Stromal cell-derived factor 1 (Cxcl12), Rattus norvegicus

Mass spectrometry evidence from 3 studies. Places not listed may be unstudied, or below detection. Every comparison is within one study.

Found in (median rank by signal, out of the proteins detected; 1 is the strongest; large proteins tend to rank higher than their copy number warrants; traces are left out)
  urine — #330 of 1900 (1 study)
  biotube graft — #930 of 1600 (1 study)

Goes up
  right cerebral cortex of adult rats | MCAO with 7 days reperfusion vs sham | 2.7× (n=4)